# CELE_E04F6.8 Cuticle protein, Caenorhabditis elegans

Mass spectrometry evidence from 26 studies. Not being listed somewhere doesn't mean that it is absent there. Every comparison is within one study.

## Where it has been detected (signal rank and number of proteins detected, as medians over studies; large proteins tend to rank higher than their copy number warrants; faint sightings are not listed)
adult worm — #73 of 1900 (1 study)
whole organism — #590 of 3800 (7 studies, 23 to 2500)
whole worm — #420 of 1400 (1 study)
young adult — #1300 of 4900 (1 study)
whole body — #1300 of 4700 (7 studies, 340 to 2200)
dauer larva — #1100 of 3100 (1 study)
whole animal — #1400 of 4300 (5 studies, 23 to 3500)
gonad — #1400 of 2500 (1 study)

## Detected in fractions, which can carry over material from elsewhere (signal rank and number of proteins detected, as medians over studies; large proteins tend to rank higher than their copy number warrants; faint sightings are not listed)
whole-animal lysate, soluble fraction — #290 of 4000 (1 study)

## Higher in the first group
single whole adult Caenorhabditis elegans worms | adult day 10 vs adult day 1 | 46-fold (n=10)
single whole adult Caenorhabditis elegans worms | adult day 5 vs adult day 1 | 33-fold (n=11)
whole L1 larvae of Caenorhabditis elegans lin-52(n771) mutants | UV-B (60 mJ/cm2, 6 h) vs mock treatment | 1.8-fold (n=5)
insoluble protein aggregates from Caenorhabditis elegans | day 6 vs day 0, wild type | quantified only in wt D6 (n=3)
whole adult C. elegans worms | day 5 vs day 1 of adulthood, wild type | 3.3-fold (n=4)
whole adult C. elegans worms | day 15 vs day 1 of adulthood, wild type | 7.5-fold (n=4)
whole adult C. elegans worms | daf-2(e1370) vs wild type, both at day 15 of adulthood | 2.8-fold (n=4)
whole adult Caenorhabditis elegans worms fed E. coli HT115 | adult day 12 vs adult day 2, both control RNAi | 13-fold (n=5)

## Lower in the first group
single whole aged Caenorhabditis elegans worms | mobility class C vs mobility class A | 5.8-fold (n=10)
single whole aged Caenorhabditis elegans worms | mobility class C vs mobility class B | 5.4-fold (n=10)
whole daf-2(e1370) mutant Caenorhabditis elegans larvae | L3 larvae (exiting dauer) vs dauer larvae | 8.6-fold (n=3)